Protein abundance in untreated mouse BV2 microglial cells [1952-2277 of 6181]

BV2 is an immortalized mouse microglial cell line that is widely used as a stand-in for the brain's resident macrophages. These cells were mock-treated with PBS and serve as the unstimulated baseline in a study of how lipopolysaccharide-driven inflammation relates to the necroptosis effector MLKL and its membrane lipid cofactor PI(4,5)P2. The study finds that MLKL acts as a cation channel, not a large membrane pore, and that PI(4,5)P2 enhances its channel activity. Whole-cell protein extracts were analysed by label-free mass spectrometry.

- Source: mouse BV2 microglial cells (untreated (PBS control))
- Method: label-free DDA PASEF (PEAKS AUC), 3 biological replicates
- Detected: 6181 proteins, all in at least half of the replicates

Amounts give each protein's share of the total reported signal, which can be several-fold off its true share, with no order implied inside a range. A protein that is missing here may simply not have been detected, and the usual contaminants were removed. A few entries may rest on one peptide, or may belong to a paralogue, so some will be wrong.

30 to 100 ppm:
- Aacs
- Abcb7
- Acbd5
- Actl6b
- Adar
- Adprh
- Akap8
- Akt1
- Ankrd17
- Anpep
- Ap1b1
- Ap1g1
- Ap2a2
- Apbb1ip
- Apmap
- Arfgap1
- Arid1a
- Arsb
- Atl2
- Atxn3
- Brk1
- Brox
- Bub1b
- Bud31
- Cars1
- Ccdc86
- Ccdc88a
- Ccdc93
- Cdca3
- Cdk11b
- Cdk4
- Cggbp1
- Chchd6
- Chmp1b1
- Clasp1
- Clpb
- Clptm1
- Clpx
- Cnot9
- Cog2
- Comtd1
- Crlf3
- Csnk1a1
- Ctsz
- Cul1
- Cul3
- Cxxc1
- Cyfip1
- Cyria
- Czib
- Dazap1
- Dbr1
- Dctn2
- Ddi2
- Ddx11
- Decr2
- Derl1
- Dlg1
- Dlgap5
- Dnaja3
- Dnpep
- Dpf2
- Dvl2
- Echs1
- Eci1
- Edc3
- Ehd4
- Eif2ak1
- Eif4e2
- Elp4
- Eml2
- Eno3
- Ermp1
- Esyt1
- Etfdh
- Faf2
- Faim
- Fam234a
- Far1
- Fdxr
- Fis1
- Flnc
- Fnta
- Fosl1
- Fto
- Gabarap
- Gak
- Galk2
- Gatb
- Gclm
- Gfap
- Gins2
- Glg1
- Glrx
- Gmds
- Gmpr2
- Gnas
- Gnpnat1
- Gpatch4
- Gps1
- Gpt
- Grsf1
- Gtpbp1
- Hax1
- Hdhd2
- Hebp1
- Hpf1
- Htatsf1
- Inpp5d
- IntS13
- Ints5
- Ints7
- Irf2bp2
- Itsn1
- Jpt1
- Junb
- Kcnab2
- Kdm1a
- Krt20
- Lamc1
- Lpxn
- Lrrc40
- Lsm1
- Lsm8
- Luc7l
- Maea
- Mapkapk2
- Mapkapk3
- Mapre2
- Mccc2
- Mfap1a
- Mfge8
- Mif4gd
- Mrfap1
- Mrpl1
- Mrpl13
- Mrpl3
- Mrpl38
- Mrpl39
- Mrpl44
- Mrpl48
- Mrps16
- Mrps33
- Mrps35
- Mrps36
- Msh6
- mt-Co3
- Mtco1
- Mtif2
- Myl12b
- Myo1c
- Naf1
- Napa
- Nbeal2
- Ncaph
- Ncbp1
- Ncf1
- Ncln
- Ndufa7
- Ndufb2
- Ndufc2
- Ndufs1
- Nfkb1
- Nfu1
- Nle1
- Nmt2
- Nom1
- Nosip
- Npepl1
- Nsdhl
- Nup160
- Oas1a
- Opa1
- Osbpl8
- Osgep
- Otud7b
- Park7
- Parl
- Parn
- Parvb
- Pc
- Pdcd2
- Pex19
- Pfdn1
- Pfdn5
- Pgam5
- Pin4
- Pip4k2c
- Plod3
- Pnkp
- Pola2
- Pold2
- Polr1c
- Polr1g
- Ppa2
- Ppie
- Ppil2
- Ppil4
- Ppm1a
- Ppp1cc
- Ppp1r12a
- Ppp1r14b
- Ppp4r1
- Ppp4r3a
- Ppp6c
- Ppp6r1
- Prkaca
- Prkrip1
- Prpf31
- Prpsap2
- Prrc2a
- Psmg2
- Ptcd3
- Ptgs2
- Pum1
- Pum2
- Pura
- Pus10
- Rab21
- Rab3gap2
- Rab5a
- Rabggta
- Rad17
- Rad51
- Rasl2-9
- Rbm10
- Rbm12
- Rbm42
- Rbm5
- Rcor2
- Rock2
- Rpa2
- Rpia
- Rrp15
- Rsu1
- Safb2
- Sbno1
- Scamp1
- Sco2
- Sec16a
- Sec23a
- Senp3
- Sephs1
- Septin8
- Septin9
- Serpinb1c
- Shc1
- Slc15a3
- Slc1a5
- Slc25a12
- Slc2a1
- Slc39a14
- Slirp
- Smc5
- Smyd3
- Sorbs1
- Spata5
- Specc1
- Speg
- Sptlc2
- Stam2
- Stau1
- Strn3
- Stub1
- Sumo2
- Surf2
- Synj2bp
- Taok1
- Tbca
- Tcf25
- Tfam
- Thoc1
- Thoc3
- Thoc5
- Thumpd1
- Timeless
- Tm9sf3
- Tmem131
- Tmem165
- Tmx3
- Tnpo3
- Tor1aip2
- Tor2a
- Tpd52
- Trim25
- Trim66
- Triobp
- Trip13
- Tubg1
- Uba5
- Ube2m
- Ube4b
- Ubfd1
- Ubl4a
- Ubr2
- Ubr5
- Ufd1
- Ugt1a1
- Unc93b1
- Uqcc1
- Usp19
- Usp24
- Usp9x
- Vcl
- Vdac3
- Vps25
- Vps35l
- Vps50
- Vti1b
- Vwa5a
- Wapl
- Was
- Washc5
- Wbp11
- Wdr55
- Xirp1
- Xpo4
- Xpo5
- Xpo7
- Xrcc6
- Ylpm1
- Yy1
- Zfp54
- Zfyve26
- Znf622
- Zw10